== Mus musculus Anxa2 – Annexin A2 (entries 1 to 242 of 728) ==

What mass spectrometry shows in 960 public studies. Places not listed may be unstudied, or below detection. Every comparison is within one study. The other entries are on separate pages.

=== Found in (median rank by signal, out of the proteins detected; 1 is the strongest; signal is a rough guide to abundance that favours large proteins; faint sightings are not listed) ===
- alveolar macrophages; no. 5 of 4000 (1 study)
- peripheral nerve; no. 5 of 2900 (1 study)
- gonadal white adipose tissue; no. 3 of 1000 (1 study)
- glomeruli; no. 10 of 9700 (1 study)
- gonadal white adipocytes; no. 11 of 7600 (1 study)
- bEnd.3 cells; no. 10 of 5300 (2 studies, 7 to 13)
- lung tumor-derived cells; no. 6 of 1800 (1 study)
- liver-recruited macrophages; no. 10 of 4600 (1 study)
- iKras PDAC cells; no. 11 of 5100 (1 study)
- kidney medullary cells; no. 11 of 4200 (1 study)
- lymph node fibroblastic reticular cells; no. 9 of 2800 (1 study)
- back skin dermis; no. 8 of 1900 (1 study)
- primary myoblasts; no. 15 of 5000 (2 studies, 10 to 20)
- epididymal white adipose tissue; no. 15 of 4800 (5 studies, 9 to 42)
- CLU177 cells; no. 14 of 4100 (1 study)
- pancreatic cancer cells; no. 19 of 7100 (1 study)
- glomerular endothelial cells; no. 15 of 4000 (1 study)
- C2C12 cells; no. 14 of 3600 (2 studies, 6 to 23)
- ear dermis; no. 11 of 2000 (1 study)
- podocytes; no. 18 of 5500 (2 studies, 16 to 21)
- pericytes; no. 18 of 5000 (1 study)
- pulmonary artery smooth muscle cells; no. 12 of 2200 (1 study)
- skin fibroblasts; no. 20 of 5400 (1 study)
- natural killer cells; no. 20 of 4600 (2 studies, 18 to 21)
- NCU10K cells; no. 18 of 3600 (1 study)
- paw skin; no. 25 of 6900 (2 studies, 14 to 36)
- CT26 cells; no. 14 of 2100 (1 study)
- tenocytes; no. 24 of 6200 (1 study)
- spinal cord macrophages; no. 28 of 8400 (1 study)
- kidney glomerulus; no. 29 of 8800 (1 study)
- calvarial osteoblasts; no. 22 of 4800 (1 study)
- AML12 cells; no. 21 of 4100 (3 studies, 7 to 22)
- C2C12 myotubes; no. 20 of 3700 (4 studies, 16 to 57)
- sciatic nerve; no. 26 of 5500 (6 studies, 12 to 48)
- fibroblasts; no. 28 of 6400 (2 studies, 15 to 42)
- 3T3-L1 adipocytes; no. 20 of 3000 (1 study)
- NIH-3T3 cells; no. 24 of 4100 (10 studies, middle half 15 to 36)
- Hoxb8-derived macrophages; no. 29 of 5100 (2 studies, 17 to 41)
- pancreatic cancer organoids; no. 29 of 5100 (1 study)
- peritoneal exudate cells; no. 30 of 4700 (1 study)
- cortical thymic epithelial cells; no. 24 of 2900 (1 study)
- embryonic fibroblasts; no. 31 of 4800 (26 studies, middle half 20 to 42)
- glomerulus; no. 29 of 4200 (5 studies, 16 to 110)
- LM3 cells; no. 34 of 5800 (1 study)
- peritoneal macrophages; no. 37 of 6800 (1 study)
- MC3T3 cells; no. 10 of 480 (1 study)
- skeletal muscle endothelial cells; no. 13 of 810 (1 study)
- visceral adipose tissue; no. 36 of 6300 (2 studies, 21 to 52)
- gonadal adipose tissue; no. 39 of 6400 (1 study)
- mesangial cells; no. 29 of 3500 (1 study)
- MPC3 cells; no. 25 of 2500 (1 study)
- superior mesenteric artery; no. 25 of 2400 (1 study)
- forepaw; no. 30 of 3500 (1 study)
- macrophages; no. 38 of 5500 (2 studies, 17 to 59)
- γδT17 cells; no. 42 of 6100 (1 study)
- circle of Willis; no. 34 of 4000 (1 study)
- dorsal root ganglion; no. 48 of 7900 (3 studies, 35 to 88)
- cytotoxic T cells; no. 44 of 6600 (5 studies, 30 to 100)
- subcutaneous adipose tissue; no. 43 of 6200 (2 studies, 27 to 59)
- Pfa1 cells; no. 36 of 4100 (1 study)
- distal colon; no. 44 of 6000 (1 study)
- small cell lung cancer cells; no. 44 of 5700 (1 study)
- TtT/GF cells; no. 26 of 2000 (1 study)
- bone marrow monocytes; no. 38 of 4100 (1 study)
- immortalized bone marrow-derived macrophages; no. 41 of 4400 (5 studies, 25 to 550)
- lung tumor; no. 46 of 5500 (1 study)
- tendon; no. 30 of 2300 (3 studies, 19 to 36)
- periodontal ligament; no. 14 of 500 (1 study)
- C2C12 myoblasts; no. 26 of 1700 (1 study)
- subcutaneous white adipose tissue; no. 50 of 6100 (3 studies, 27 to 63)
- bone marrow-derived dendritic cells; no. 34 of 2900 (2 studies, 32 to 37)
- bone marrow-derived dendritic cells (Mus musculus with Murine coronavirus); no. 33 of 2600 (1 study)
- blood myeloid cells; no. 51 of 6000 (1 study)
- EpH4 cells; no. 28 of 1800 (1 study)
- RIL-175 cells; no. 29 of 1900 (1 study)
- Pfa1 embryonic fibroblasts; no. 30 of 1900 (1 study)
- bone marrow inflammatory monocytes; no. 58 of 6700 (1 study)
- hepatoma cells; no. 66 of 8600 (1 study)
- lung neutrophils; no. 46 of 4000 (2 studies, 45 to 46)
- proximal colon; no. 56 of 5900 (1 study)
- back skin; no. 44 of 3600 (1 study)
- cecum; no. 48 of 4200 (1 study)
- monocytic MDSCs; no. 32 of 1900 (1 study)
- osteoclasts; no. 44 of 3400 (1 study)
- intestinal organoids; no. 51 of 4600 (3 studies, 50 to 250)
- RAW264.7 cells; no. 48 of 3800 (6 studies, 29 to 250)
- muscle stem cells; no. 60 of 5900 (2 studies, 31 to 89)
- colon (Mus musculus with Citrobacter rodentium); no. 56 of 4700 (1 study)
- lung; no. 58 of 5000 (22 studies, middle half 41 to 82)
- cortical astrocytes; no. 52 of 3900 (2 studies, 26 to 77)
- heart endothelial cells; no. 24 of 820 (1 study)
- skin; no. 43 of 2600 (4 studies, 37 to 57)
- LLC cells; no. 62 of 5500 (1 study)
- lung fibroblasts; no. 71 of 7100 (1 study)
- forebrain; no. 74 of 7600 (1 study)
- Y1 cells; no. 50 of 3400 (1 study)
- flexor digitorum brevis muscle; no. 35 of 1700 (1 study)
- cornea; no. 28 of 1000 (2 studies, 26 to 29)
- type II pneumocytes; no. 35 of 1600 (1 study)
- preosteoclasts; no. 65 of 5600 (1 study)
- E0771 cells; no. 68 of 6000 (1 study)
- bone marrow neutrophils; no. 54 of 3700 (4 studies, 32 to 98)
- jejunum; no. 60 of 4500 (4 studies, 19 to 130)
- AML cells; no. 67 of 5600 (1 study)
- cortical projection neurons; no. 34 of 1400 (1 study)
- cornea (Mus musculus with Homo sapiens); no. 26 of 830 (1 study)
- bone marrow-derived macrophages; no. 54 of 3600 (13 studies, middle half 31 to 65)
- thymus; no. 83 of 7800 (3 studies, 45 to 86)
- MEF cells; no. 70 of 5100 (1 study)
- MH22a cells; no. 78 of 6300 (1 study)
- abscess interface (Mus musculus with Staphylococcus aureus); no. 47 of 2200 (1 study)
- kidney abscess (Mus musculus with Staphylococcus aureus); no. 46 of 2100 (1 study)
- thoracic aorta; no. 67 of 4400 (2 studies, 58 to 76)
- mIMCD-3 cells; no. 72 of 5100 (2 studies, 38 to 110)
- liver endothelial cells; no. 65 of 4100 (1 study)
- activated splenocytes; no. 73 of 5000 (1 study)
- trachea; no. 37 of 1300 (1 study)
- small mesenteric artery; no. 34 of 1100 (1 study)
- GT1-7 cells; no. 68 of 3700 (1 study)
- cecal submucosal edema; no. 52 of 2100 (1 study)
- small intestine; no. 83 of 5200 (3 studies, 77 to 130)
- granulosa cells; no. 67 of 3200 (1 study)
- aortic root; no. 59 of 2400 (1 study)
- colon epithelium (Mus musculus with Citrobacter rodentium); no. 95 of 6300 (1 study)
- lung endothelial cells; no. 36 of 900 (1 study)
- aorta; no. 64 of 2800 (6 studies, 36 to 130)
- Hepa 1-6 cells; no. 97 of 6100 (2 studies, 87 to 110)
- KPK cells; no. 75 of 3700 (1 study)
- large intestine; no. 110 of 7300 (1 study)
- liver sinusoidal endothelial cells; no. 100 of 6500 (1 study)
- ileum; no. 50 of 1600 (3 studies, 33 to 58)
- bone marrow-derived macrophages (Mus musculus with Mycobacterium avium); no. 59 of 2100 (1 study)
- cardiac outflow tract; no. 100 of 6200 (1 study)
- colon; no. 74 of 3300 (12 studies, middle half 49 to 80)
- small intestine epithelium; no. 85 of 4200 (2 studies, 44 to 130)
- induced regulatory T cells; no. 85 of 3800 (1 study)
- ileum (Mus musculus with Schistosoma mansoni); no. 46 of 1100 (1 study)
- tear fluid; no. 52 of 1300 (2 studies, 44 to 59)
- reprogrammed hepatocytes; no. 92 of 3800 (1 study)
- colon epithelial cells; no. 100 of 4700 (5 studies, 7 to 130)
- alveolar type 2 cells; no. 94 of 3700 (1 study)
- ovary; no. 130 of 6900 (2 studies, 70 to 190)
- aortic arch; no. 65 of 1700 (3 studies, 43 to 86)
- muscle satellite cells; no. 82 of 2700 (1 study)
- activated T cells; no. 78 of 2300 (1 study)
- Th17 cells; no. 110 of 4600 (2 studies, 42 to 180)
- sublingual gland; no. 110 of 3900 (1 study)
- stomach; no. 150 of 7700 (3 studies, 86 to 200)
- colonic mucus; no. 68 of 1500 (1 study)
- colon enterocytes; no. 68 of 1500 (1 study)
- nucleus pulposus; no. 120 of 4300 (1 study)
- KP-1 cells; no. 110 of 3600 (1 study)
- carotid artery; no. 31 of 300 (1 study)
- diaphragm; no. 150 of 6100 (1 study)
- calvaria; no. 130 of 4600 (1 study)
- feces (microbial community with Mus musculus); no. 42 of 500 (4 studies, 35 to 62)
- right atrium; no. 140 of 5500 (2 studies, 120 to 160)
- colon absorptive progenitor cells; no. 78 of 1600 (1 study)
- blood basophils; no. 120 of 3700 (1 study)
- dorsal root ganglion macrophages; no. 84 of 1900 (1 study)
- intestinal epithelial cells; no. 170 of 7300 (1 study)
- lens fiber cells; no. 95 of 2300 (1 study)
- BV-2 cells; no. 160 of 6000 (5 studies, 49 to 280)
- adipose tissue; no. 160 of 6500 (1 study)
- prostate; no. 120 of 3100 (2 studies, 100 to 130)
- hepatocellular carcinoma tumor; no. 70 of 1100 (1 study)
- lung adenocarcinoma cells; no. 160 of 5500 (1 study)
- ML-1 cells; no. 180 of 7000 (1 study)
- myeloid-derived suppressor cells; no. 40 of 340 (1 study)
- forearm bone; no. 180 of 6400 (1 study)
- Th2 cells; no. 190 of 7200 (2 studies, 160 to 220)
- left atrium; no. 160 of 5300 (2 studies, 160 to 170)
- humerus; no. 35 of 240 (1 study)
- Hoxb8-derived neutrophils; no. 140 of 3900 (1 study)
- synovial fluid; no. 100 of 2000 (1 study)
- mammary tumor cells; no. 120 of 2800 (2 studies, 7 to 230)
- N9 microglia; no. 180 of 6300 (1 study)
- PMJ2-R cells; no. 45 of 370 (1 study)
- rectus femoris muscle; no. 120 of 2700 (1 study)
- immortalized macrophages; no. 140 of 3400 (2 studies, 75 to 210)
- B16-F10 cells; no. 210 of 7400 (1 study)
- testis; no. 180 of 5200 (9 studies, middle half 130 to 290)
- colon tuft cells; no. 71 of 830 (1 study)
- spinal cord neural stem cells; no. 180 of 5400 (1 study)
- J774A.1 cells; no. 140 of 3200 (2 studies, 60 to 220)
- T-cell blasts; no. 160 of 4100 (1 study)
- kidney (Mus musculus with Mouse kidney parvovirus); no. 110 of 2100 (1 study)
- hematopoietic progenitor cells; no. 200 of 6600 (1 study)
- femur; no. 160 of 3700 (2 studies, 110 to 210)
- colon secretory progenitor cells; no. 89 of 1100 (1 study)
- cancer-associated fibroblasts; no. 200 of 5500 (1 study)
- pelvis; no. 210 of 6100 (1 study)
- intestinal crypts; no. 170 of 3800 (2 studies, 53 to 290)
- spleen; no. 220 of 6100 (13 studies, middle half 110 to 320)
- cultured microglia; no. 240 of 7000 (1 study)
- brown adipose tissue; no. 180 of 3800 (12 studies, middle half 150 to 220)
- Hoxb8-FL cells; no. 140 of 2600 (1 study)
- pancreatic epithelial cells; no. 210 of 5400 (1 study)
- embryo head; no. 250 of 7400 (1 study)
- B16 cells; no. 220 of 5600 (1 study)
- middle cerebral artery; no. 100 of 1100 (1 study)
- CD8+ T cells; no. 260 of 6500 (15 studies, middle half 120 to 810)
- intestine; no. 250 of 6000 (4 studies, 57 to 790)
- Ba/F3 cells; no. 230 of 4900 (3 studies, 140 to 280)
- cortical cultures; no. 220 of 4200 (1 study)
- Renca cells; no. 100 of 920 (1 study)
- cortical cultures (Mus musculus with Human alphaherpesvirus 1); no. 220 of 4100 (1 study)
- splenic red pulp macrophages; no. 280 of 6400 (1 study)
- urinary catheter (Mus musculus with Enterococcus faecalis); no. 41 of 140 (1 study)
- colon crypt stem cells; no. 140 of 1600 (1 study)
- J774A.1 cells (Mus musculus with Mycobacterium smegmatis); no. 75 of 430 (1 study)
- left ventricle; no. 250 of 4600 (7 studies, 150 to 440)
- saliva; no. 190 of 2700 (1 study)
- muscle; no. 220 of 3500 (3 studies, 180 to 240)
- J774A.1 macrophages; no. 38 of 98 (1 study)
- gastric epithelial cells; no. 260 of 4400 (1 study)
- quadriceps muscle; no. 220 of 3100 (3 studies, 110 to 260)
- soleus muscle; no. 230 of 3500 (8 studies, middle half 190 to 250)
- muscle-tendon junction; no. 230 of 3400 (1 study)
- CD4+ T cells; no. 310 of 6100 (9 studies, middle half 220 to 520)
- heart left ventricle; no. 200 of 2500 (8 studies, middle half 160 to 220)
- blastocyst; no. 260 of 4200 (5 studies, 100 to 920)
- seminal vesicle; no. 95 of 560 (1 study)
- tail tendon; no. 190 of 2300 (1 study)
- right ventricle; no. 280 of 4800 (4 studies, 220 to 400)
- submandibular gland; no. 260 of 3900 (1 study)
- bone marrow; no. 230 of 2600 (5 studies, 36 to 310)
- kidney; no. 310 of 4800 (28 studies, middle half 220 to 460)
- IMG microglial cells; no. 390 of 7700 (2 studies, 380 to 410)
- RAW264.7 cells (Mus musculus with Streptococcus suis); no. 250 of 2800 (1 study)
- peritoneal mast cells; no. 320 of 4700 (1 study)
- oral lavage; no. 68 of 200 (1 study)
- fetal liver HSPCs; no. 300 of 3800 (1 study)
- skeletal muscle; no. 270 of 3000 (18 studies, middle half 210 to 340)
- cochlea; no. 180 of 1300 (1 study)
- heart; no. 280 of 3300 (40 studies, middle half 230 to 320)
- spleen T cells; no. 300 of 3300 (1 study)
- T cells; no. 370 of 5100 (4 studies, 140 to 440)
- pancreas; no. 360 of 4800 (4 studies, 150 to 420)
- BMA3.1A7 cells; no. 380 of 5500 (1 study)
- intestinal dendritic cells; no. 130 of 580 (1 study)
- renal proximal tubule cells; no. 240 of 2000 (1 study)